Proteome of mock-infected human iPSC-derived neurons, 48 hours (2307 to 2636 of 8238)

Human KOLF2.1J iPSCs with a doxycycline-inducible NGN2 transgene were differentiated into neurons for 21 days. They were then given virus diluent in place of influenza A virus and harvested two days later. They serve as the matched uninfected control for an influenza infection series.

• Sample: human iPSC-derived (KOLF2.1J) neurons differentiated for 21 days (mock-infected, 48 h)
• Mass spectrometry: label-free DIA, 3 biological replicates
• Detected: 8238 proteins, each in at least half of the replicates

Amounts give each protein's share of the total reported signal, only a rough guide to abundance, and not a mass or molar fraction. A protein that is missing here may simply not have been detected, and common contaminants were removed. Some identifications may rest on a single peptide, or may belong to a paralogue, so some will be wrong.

| gene | protein | share (ppm) |
| --- | --- | --- |
| SRI | Sorcin | 41 |
| HBS1L | HBS1-like protein | 41 |
| HSD17B7 | 3-keto-steroid reductase/17-beta-hydroxysteroid dehydrogenase 7 | 41 |
| MAPK15 | Mitogen-activated protein kinase 15 | 41 |
| CERS6 | Ceramide synthase 6 | 41 |
| EEFSEC | Selenocysteine-specific elongation factor | 41 |
| MRPL38 | Large ribosomal subunit protein mL38 | 41 |
| ARVCF | Splicing regulator ARVCF | 41 |
| RBM17 | Splicing factor 45 | 41 |
| EVL | Ena/VASP-like protein | 41 |
| TPD52L1 | Tumor protein D53 | 41 |
| PDHX | Pyruvate dehydrogenase protein X component, mitochondrial | 41 |
| LRPAP1 | Alpha-2-macroglobulin receptor-associated protein | 41 |
| C11orf54 | Ester hydrolase C11orf54 | 41 |
| UBASH3A | Ubiquitin-associated and SH3 domain-containing protein A | 41 |
| CPEB4 | Cytoplasmic polyadenylation element-binding protein 4 | 41 |
| TMX2 | Thioredoxin-related transmembrane protein 2 | 41 |
| LBR | Delta(14)-sterol reductase LBR | 41 |
| HIBADH | 3-hydroxyisobutyrate dehydrogenase, mitochondrial | 41 |
| PALLD | Palladin | 41 |
| ZFYVE1 | Zinc finger FYVE domain-containing protein 1 | 41 |
| CALU | Calumenin | 41 |
| SLC8A2 | Sodium/calcium exchanger 2 | 41 |
| MRPS33 | Small ribosomal subunit protein mS33 | 40 |
| GBA1 | Lysosomal acid glucosylceramidase | 40 |
| CNTNAP2 | Contactin-associated protein-like 2 | 40 |
| CLGN | Calmegin | 40 |
| SELENOT | Thioredoxin reductase-like selenoprotein T | 40 |
| SRP19 | Signal recognition particle 19 kDa protein | 40 |
| ATP5F1D | ATP synthase F(1) complex subunit delta, mitochondrial | 40 |
| MT-ND5 | NADH-ubiquinone oxidoreductase chain 5 | 40 |
| CSNK1G2/CSNK1G1/CSNK1G3 | Casein kinase I isoform gamma-2 | 40 |
| PPFIA2 | Liprin-alpha-2 | 40 |
| RPLP1 | Large ribosomal subunit protein P1 | 40 |
| SHPK | Sedoheptulokinase | 40 |
| HABP4 | Intracellular hyaluronan-binding protein 4 | 40 |
| PSPH | Phosphoserine phosphatase | 40 |
| CDC5L | Cell division cycle 5-like protein | 40 |
| ARID3B | AT-rich interactive domain-containing protein 3B | 40 |
| IDH3G | Isocitrate dehydrogenase [NAD] subunit gamma, mitochondrial | 40 |
| CNN2 | Calponin-2 | 40 |
| NECTIN2 | Nectin-2 | 40 |
| NDUFAF2 | NADH dehydrogenase [ubiquinone] 1 alpha subcomplex assembly factor 2 | 40 |
| NDUFA6 | NADH dehydrogenase [ubiquinone] 1 alpha subcomplex subunit 6 | 40 |
| TMEM70 | Transmembrane protein 70, mitochondrial | 40 |
| SF3A3 | Splicing factor 3A subunit 3 | 40 |
| TTYH3 | Protein tweety homolog 3 | 40 |
| XRCC1 | DNA repair protein XRCC1 | 40 |
| DRG1 | Developmentally-regulated GTP-binding protein 1 | 40 |
| VPS13C | Intermembrane lipid transfer protein VPS13C | 40 |
| PCDHA3/PCDHA7/PCDHA6/… | Protocadherin alpha-3 | 40 |
| PDCD5 | Programmed cell death protein 5 | 40 |
| MRPL15 | Large ribosomal subunit protein uL15m | 40 |
| WASHC4 | WASH complex subunit 4 | 40 |
| CRBN | Protein cereblon | 40 |
| GYS1 | Glycogen [starch] synthase, muscle | 40 |
| MTMR1 | Phosphatidylinositol-3-phosphate phosphatase MTMR1 | 40 |
| SYN3 | Synapsin-3 | 40 |
| FECH | Ferrochelatase, mitochondrial | 40 |
| TBC1D13 | TBC1 domain family member 13 | 40 |
| MCCC2 | Methylcrotonoyl-CoA carboxylase beta chain, mitochondrial | 40 |
| SLC5A7 | High affinity choline transporter 1 | 40 |
| LAS1L | Ribosomal biogenesis protein LAS1L | 40 |
| NUDT2 | Bis(5'-nucleosyl)-tetraphosphatase [asymmetrical] | 40 |
| NAA10 | N-alpha-acetyltransferase 10 | 39 |
| STRN | Striatin | 39 |
| FBXO44 | F-box only protein 44 | 39 |
| MRPS23 | Small ribosomal subunit protein mS23 | 39 |
| PITPNB | Phosphatidylinositol transfer protein beta isoform | 39 |
| EXOC6B | Exocyst complex component 6B | 39 |
| ENO3 | Beta-enolase | 39 |
| AP5Z1 | AP-5 complex subunit zeta-1 | 39 |
| NLGN4X/NLGN4Y | Neuroligin-4, X-linked | 39 |
| ARFGAP1 | ADP-ribosylation factor GTPase-activating protein 1 | 39 |
| PRMT2 | Protein arginine N-methyltransferase 2 | 39 |
| USP47 | Ubiquitin carboxyl-terminal hydrolase 47 | 39 |
| ANK3 | Ankyrin-3 | 39 |
| DDX18 | ATP-dependent RNA helicase DDX18 | 39 |
| VPS13A | Intermembrane lipid transfer protein VPS13A | 39 |
| RAP1GAP | Rap1 GTPase-activating protein 1 | 39 |
| ACADSB | Short/branched chain specific acyl-CoA dehydrogenase, mitochondrial | 39 |
| SEPTIN8 | Septin-8 | 39 |
| LCLAT1 | Lysocardiolipin acyltransferase 1 | 39 |
| PWP1 | Periodic tryptophan protein 1 homolog | 39 |
| VPS33B | Vacuolar protein sorting-associated protein 33B | 39 |
| SRGAP1/SRGAP2B | SLIT-ROBO Rho GTPase-activating protein 1 | 39 |
| PCDH1 | Protocadherin-1 | 39 |
| PLCD1 | 1-phosphatidylinositol 4,5-bisphosphate phosphodiesterase delta-1 | 39 |
| RMDN1 | Regulator of microtubule dynamics protein 1 | 39 |
| MRPS16 | Small ribosomal subunit protein bS16m | 39 |
| JPT1 | Jupiter microtubule associated homolog 1 | 39 |
| SULF2 | Extracellular sulfatase Sulf-2 | 39 |
| MRRF | Ribosome-recycling factor, mitochondrial | 39 |
| MPP3 | MAGUK p55 subfamily member 3 | 39 |
| ADAP1 | Arf-GAP with dual PH domain-containing protein 1 | 39 |
| MRPL34 | Large ribosomal subunit protein bL34m | 39 |
| GABRA3 | Gamma-aminobutyric acid receptor subunit alpha-3 | 39 |
| JAGN1 | Protein jagunal homolog 1 | 39 |
| ATG3 | Ubiquitin-like-conjugating enzyme ATG3 | 39 |
| SORCS2 | VPS10 domain-containing receptor SorCS2 | 39 |
| UBXN6 | UBX domain-containing protein 6 | 39 |
| MRPS27 | Small ribosomal subunit protein mS27 | 39 |
| GALE | UDP-glucose 4-epimerase | 39 |
| PIP4P2 | Type 2 phosphatidylinositol 4,5-bisphosphate 4-phosphatase | 39 |
| OXA1L | Mitochondrial inner membrane protein OXA1L | 39 |
| MFSD10 | Major facilitator superfamily domain-containing protein 10 | 38 |
| CHLSN | Protein cholesin | 38 |
| DBT | Lipoamide acyltransferase component of branched-chain alpha-keto acid dehydrogenase complex, mitochondrial | 38 |
| TAF15 | TATA-binding protein-associated factor 2N | 38 |
| IGFBPL1 | Insulin-like growth factor-binding protein-like 1 | 38 |
| CHTOP | Chromatin target of PRMT1 protein | 38 |
| NDUFAB1 | Acyl carrier protein, mitochondrial | 38 |
| TKFC | Triokinase/FMN cyclase | 38 |
| RPA3 | Replication protein A 14 kDa subunit | 38 |
| TTC9 | Tetratricopeptide repeat protein 9A | 38 |
| FNTB | Protein farnesyltransferase subunit beta | 38 |
| PDPK1 | 3-phosphoinositide-dependent protein kinase 1 | 38 |
| CHID1 | Chitinase domain-containing protein 1 | 38 |
| WASL | Actin nucleation-promoting factor WASL | 38 |
| MRPL9 | Large ribosomal subunit protein bL9m | 38 |
| EIF2A | Eukaryotic translation initiation factor 2A | 38 |
| CLVS2 | Clavesin-2 | 38 |
| SAMD14 | Sterile alpha motif domain-containing protein 14 | 38 |
| WDR44 | WD repeat-containing protein 44 | 38 |
| CAPNS2/CAPNS1 | Calpain small subunit 2 | 38 |
| DYRK1A/DYRK1B | Dual specificity tyrosine-phosphorylation-regulated kinase 1A | 38 |
| RAB4B | Ras-related protein Rab-4B | 38 |
| ADAM10 | Disintegrin and metalloproteinase domain-containing protein 10 | 38 |
| TMLHE | Trimethyllysine dioxygenase, mitochondrial | 38 |
| VPS53 | Vacuolar protein sorting-associated protein 53 homolog | 38 |
| RAP1GAP2 | Rap1 GTPase-activating protein 2 | 38 |
| EIF2B2 | Translation initiation factor eIF2B subunit beta | 38 |
| COPS8 | COP9 signalosome complex subunit 8 | 38 |
| KPNA1 | Importin subunit alpha-5 | 38 |
| ARHGEF12 | Rho guanine nucleotide exchange factor 12 | 38 |
| CARMIL2 | Capping protein, Arp2/3 and myosin-I linker protein 2 | 38 |
| UNC5C | Netrin receptor UNC5C | 38 |
| SLC12A5 | Solute carrier family 12 member 5 | 38 |
| EPS15L1 | Epidermal growth factor receptor substrate 15-like 1 | 38 |
| NUP160 | Nuclear pore complex protein Nup160 | 38 |
| GLMN | Glomulin | 38 |
| SLC38A1 | Sodium-coupled neutral amino acid symporter 1 | 38 |
| RBM12B | RNA-binding protein 12B | 38 |
| TSPAN31/TSPAN13 | Tetraspanin-31 | 38 |
| SSR3 | Translocon-associated protein subunit gamma | 38 |
| TRAPPC3 | Trafficking protein particle complex subunit 3 | 38 |
| LDAH | Lipid droplet-associated hydrolase | 38 |
| NUP155 | Nuclear pore complex protein Nup155 | 38 |
| UBP1 | Upstream-binding protein 1 | 38 |
| NDUFA7 | NADH dehydrogenase [ubiquinone] 1 alpha subcomplex subunit 7 | 38 |
| KRT8 | Keratin, type II cytoskeletal 8 | 38 |
| MRPL46 | Large ribosomal subunit protein mL46 | 38 |
| TP53I3 | Quinone oxidoreductase PIG3 | 38 |
| SPOCK2 | Testican-2 | 38 |
| DDX46 | Probable ATP-dependent RNA helicase DDX46 | 38 |
| ZFR | Zinc finger RNA-binding protein | 38 |
| STK24/STK26 | Serine/threonine-protein kinase 24 | 38 |
| RNF214 | RING finger protein 214 | 38 |
| NRCAM | Neuronal cell adhesion molecule | 38 |
| TBC1D17 | TBC1 domain family member 17 | 38 |
| SDF2 | Stromal cell-derived factor 2 | 38 |
| PCDHGB6 | Protocadherin gamma-B6 | 38 |
| OLFM1 | Noelin | 37 |
| RIMS2 | Regulating synaptic membrane exocytosis protein 2 | 37 |
| DDX23 | Probable ATP-dependent RNA helicase DDX23 | 37 |
| LRRFIP2 | Leucine-rich repeat flightless-interacting protein 2 | 37 |
| GSN | Gelsolin | 37 |
| DBI | Acyl-CoA-binding protein | 37 |
| GALK1 | Galactokinase | 37 |
| DOCK3 | Dedicator of cytokinesis protein 3 | 37 |
| EFHD2 | EF-hand domain-containing protein D2 | 37 |
| TRAPPC5 | Trafficking protein particle complex subunit 5 | 37 |
| PLEKHA5 | Pleckstrin homology domain-containing family A member 5 | 37 |
| FAM117B | Protein FAM117B | 37 |
| TMSB4X | Thymosin beta-4 | 37 |
| NUDT16 | U8 snoRNA-decapping enzyme | 37 |
| PC | Pyruvate carboxylase, mitochondrial | 37 |
| ATG4B | Cysteine protease ATG4B | 37 |
| DAPK1 | Death-associated protein kinase 1 | 37 |
| GGA3 | ADP-ribosylation factor-binding protein GGA3 | 37 |
| HTATSF1 | 17S U2 SnRNP complex component HTATSF1 | 37 |
| PLXNB1 | Plexin-B1 | 37 |
| ATPAF1 | ATP synthase mitochondrial F1 complex assembly factor 1 | 37 |
| HERC4 | Probable E3 ubiquitin-protein ligase HERC4 | 37 |
| TOMM40L | Mitochondrial import receptor subunit TOM40B | 37 |
| NUCKS1 | Nuclear ubiquitous casein and cyclin-dependent kinase substrate 1 | 37 |
| UPF2 | Regulator of nonsense transcripts 2 | 37 |
| ZC3H15 | Zinc finger CCCH domain-containing protein 15 | 37 |
| RRM1 | Ribonucleoside-diphosphate reductase large subunit | 37 |
| REPS1 | RalBP1-associated Eps domain-containing protein 1 | 37 |
| VSNL1 | Visinin-like protein 1 | 37 |
| HIP1R | Huntingtin-interacting protein 1-related protein | 37 |
| ITM2B | Integral membrane protein 2B | 37 |
| GALNT2 | Polypeptide N-acetylgalactosaminyltransferase 2 | 37 |
| EXOC8 | Exocyst complex component 8 | 37 |
| PDXDC2P/PDXDC1 | Putative pyridoxal-dependent decarboxylase domain-containing protein 2 | 37 |
| CLTA | Clathrin light chain A | 37 |
| CCAR1 | Cell division cycle and apoptosis regulator protein 1 | 37 |
| HTRA3/HTRA2 | Serine protease HTRA3 | 37 |
| PRKAR1A | cAMP-dependent protein kinase type I-alpha regulatory subunit | 37 |
| PLCL2 | Inactive phospholipase C-like protein 2 | 37 |
| GOLGA2 | Golgin subfamily A member 2 | 37 |
| PPIF | Peptidyl-prolyl cis-trans isomerase F, mitochondrial | 37 |
| RFK | Riboflavin kinase | 37 |
| THEM6 | Protein THEM6 | 37 |
| FBXO22 | F-box only protein 22 | 37 |
| NIPSNAP3B/NIPSNAP3A | Protein NipSnap homolog 3B | 37 |
| THUMPD1 | THUMP domain-containing protein 1 | 37 |
| PIP4K2A | Phosphatidylinositol 5-phosphate 4-kinase type-2 alpha | 37 |
| CD151 | CD151 antigen | 37 |
| MRPL45 | Large ribosomal subunit protein mL45 | 36 |
| TOR1AIP1 | Torsin-1A-interacting protein 1 | 36 |
| BCAR1 | Breast cancer anti-estrogen resistance protein 1 | 36 |
| SNRNP27 | U4/U6.U5 small nuclear ribonucleoprotein 27 kDa protein | 36 |
| GET1 | Guided entry of tail-anchored proteins factor 1 | 36 |
| DDX21 | Nucleolar RNA helicase 2 | 36 |
| SCAMP4 | Secretory carrier-associated membrane protein 4 | 36 |
| UNC13B | Protein unc-13 homolog B | 36 |
| ALG1 | Chitobiosyldiphosphodolichol beta-mannosyltransferase | 36 |
| CD63 | CD63 antigen | 36 |
| HTT | Huntingtin | 36 |
| YIPF5 | Protein YIPF5 | 36 |
| RALGAPA1 | Ral GTPase-activating protein subunit alpha-1 | 36 |
| CHMP7 | Charged multivesicular body protein 7 | 36 |
| TACO1 | Translational activator of cytochrome c oxidase 1 | 36 |
| ZNF638 | Zinc finger protein 638 | 36 |
| RAPGEF1 | Rap guanine nucleotide exchange factor 1 | 36 |
| PGAP1 | GPI inositol-deacylase | 36 |
| SCYL1 | N-terminal kinase-like protein | 36 |
| FAAH | Fatty-acid amide hydrolase 1 | 36 |
| ASPSCR1 | Tether containing UBX domain for GLUT4 | 36 |
| PCSK1 | Neuroendocrine convertase 1 | 36 |
| MRPL4 | Large ribosomal subunit protein uL4m | 36 |
| SON | Protein SON | 36 |
| NACAD | NAC-alpha domain-containing protein 1 | 36 |
| ARMCX2 | Armadillo repeat-containing X-linked protein 2 | 36 |
| NECAB2 | N-terminal EF-hand calcium-binding protein 2 | 36 |
| VAV3 | Guanine nucleotide exchange factor VAV3 | 36 |
| TNIK | TRAF2 and NCK-interacting protein kinase | 36 |
| HSPBP1 | Hsp70-binding protein 1 | 36 |
| MRPS25 | Small ribosomal subunit protein mS25 | 36 |
| NQO2 | Ribosyldihydronicotinamide dehydrogenase [quinone] | 36 |
| ARRB2 | Beta-arrestin-2 | 36 |
| SVOP | Synaptic vesicle 2-related protein | 36 |
| PPP6C | Serine/threonine-protein phosphatase 6 catalytic subunit | 36 |
| KATNB1 | Katanin p80 WD40 repeat-containing subunit B1 | 36 |
| MRPL44 | Large ribosomal subunit protein mL44 | 36 |
| VGF | Neurosecretory protein VGF | 36 |
| PLXNA3 | Plexin-A3 | 36 |
| TBCEL | Tubulin-specific chaperone cofactor E-like protein | 36 |
| DNPH1 | 5-hydroxymethyl-dUMP N-hydrolase | 36 |
| NXF1 | Nuclear RNA export factor 1 | 36 |
| MAT2B | Methionine adenosyltransferase 2 subunit beta | 36 |
| GBE1 | 1,4-alpha-glucan-branching enzyme | 36 |
| CAMSAP3 | Calmodulin-regulated spectrin-associated protein 3 | 36 |
| EMD | Emerin | 36 |
| CTSC | Dipeptidyl peptidase 1 | 36 |
| FAHD2A/FAHD2B | Oxaloacetate tautomerase FAHD2A, mitochondrial | 35 |
| CSRP1 | Cysteine and glycine-rich protein 1 | 35 |
| FRY | Protein furry homolog | 35 |
| BABAM2 | BRISC and BRCA1-A complex member 2 | 35 |
| PDE1B | Dual specificity calcium/calmodulin-dependent 3',5'-cyclic nucleotide phosphodiesterase 1B | 35 |
| GFPT1 | Glutamine--fructose-6-phosphate aminotransferase [isomerizing] 1 | 35 |
| PRCP | Lysosomal Pro-X carboxypeptidase | 35 |
| OSBPL11 | Oxysterol-binding protein-related protein 11 | 35 |
| AP3S2 | AP-3 complex subunit sigma-2 | 35 |
| NF1 | Neurofibromin | 35 |
| BCKDHB | 2-oxoisovalerate dehydrogenase subunit beta, mitochondrial | 35 |
| UBE2L6 | Ubiquitin/ISG15-conjugating enzyme E2 L6 | 35 |
| ARSB | Arylsulfatase B | 35 |
| PPP4R1 | Serine/threonine-protein phosphatase 4 regulatory subunit 1 | 35 |
| NDRG1 | Protein NDRG1 | 35 |
| CELF4 | CUGBP Elav-like family member 4 | 35 |
| ANKS1A | Ankyrin repeat and SAM domain-containing protein 1A | 35 |
| AGRN | Agrin | 35 |
| MAP4K5 | Mitogen-activated protein kinase kinase kinase kinase 5 | 35 |
| SLC9A6 | Sodium/hydrogen exchanger 6 | 35 |
| NDUFS8 | NADH dehydrogenase [ubiquinone] iron-sulfur protein 8, mitochondrial | 35 |
| SARS2 | Serine--tRNA ligase, mitochondrial | 35 |
| SLC7A6 | Y+L amino acid transporter 2 | 35 |
| SNX9 | Sorting nexin-9 | 35 |
| SDR39U1 | Epimerase family protein SDR39U1 | 35 |
| NDUFAF4 | NADH dehydrogenase [ubiquinone] 1 alpha subcomplex assembly factor 4 | 35 |
| CCNY | Cyclin-Y | 35 |
| PNPLA8 | Calcium-independent phospholipase A2-gamma | 35 |
| ITGA7 | Integrin alpha-7 | 35 |
| SRPRA | Signal recognition particle receptor subunit alpha | 35 |
| EXOC1 | Exocyst complex component 1 | 35 |
| RMDN3 | Regulator of microtubule dynamics protein 3 | 35 |
| CNTNAP5 | Contactin-associated protein-like 5 | 35 |
| DNAJB5 | DnaJ homolog subfamily B member 5 | 35 |
| UCHL3 | Ubiquitin carboxyl-terminal hydrolase isozyme L3 | 35 |
| FN3KRP | Ketosamine-3-kinase | 35 |
| CCZ1B/CCZ1 | Vacuolar fusion protein CCZ1 homolog B | 35 |
| ERAP1 | Endoplasmic reticulum aminopeptidase 1 | 35 |
| BCKDHA | 2-oxoisovalerate dehydrogenase subunit alpha, mitochondrial | 35 |
| PPM1L | Protein phosphatase 1L | 35 |
| RALBP1 | RalA-binding protein 1 | 35 |
| RAB30 | Ras-related protein Rab-30 | 35 |
| ATXN3 | Ataxin-3 | 35 |
| GPC6 | Glypican-6 | 35 |
| ARR3 | Arrestin-C | 34 |
| TXLNA | Alpha-taxilin | 34 |
| NUDT4B/NUDT4 | Diphosphoinositol polyphosphate phosphohydrolase NUDT4B | 34 |
| PI4K2A | Phosphatidylinositol 4-kinase type 2-alpha | 34 |
| CCDC47 | PAT complex subunit CCDC47 | 34 |
| RPS6KB1 | Ribosomal protein S6 kinase beta-1 | 34 |
| EIF4E2 | Eukaryotic translation initiation factor 4E type 2 | 34 |
| GORASP2 | Golgi reassembly-stacking protein 2 | 34 |
| TPR | Nucleoprotein TPR | 34 |
| MRPL18 | Large ribosomal subunit protein uL18m | 34 |
| CC2D1A | Coiled-coil and C2 domain-containing protein 1A | 34 |
| MTMR7 | Phosphatidylinositol-3-phosphate phosphatase MTMR7 | 34 |
| DNAJC13 | DnaJ homolog subfamily C member 13 | 34 |
| LDB1 | LIM domain-binding protein 1 | 34 |
| SMAD4 | Mothers against decapentaplegic homolog 4 | 34 |
| YLPM1 | YLP motif-containing protein 1 | 34 |
| NT5C | 5'(3')-deoxyribonucleotidase, cytosolic type | 34 |
| PGM3 | Phosphoacetylglucosamine mutase | 34 |
| OSBP2 | Oxysterol-binding protein 2 | 34 |
| UQCC1 | Ubiquinol-cytochrome c reductase complex assembly factor 1 | 34 |
| MRPL28 | Large ribosomal subunit protein bL28m | 34 |
| AP3M2 | AP-3 complex subunit mu-2 | 34 |
| SLC25A20 | Mitochondrial carnitine/acylcarnitine carrier protein | 34 |
| LRRC8A | Volume-regulated anion channel subunit LRRC8A | 34 |
| OXR1 | Oxidation resistance protein 1 | 34 |
| STK32C | Serine/threonine-protein kinase 32C | 34 |
| DNAJC19 | Mitochondrial import inner membrane translocase subunit TIM14 | 34 |
| NAT10 | RNA cytidine acetyltransferase | 34 |
| TBRG4 | FAST kinase domain-containing protein 4 | 34 |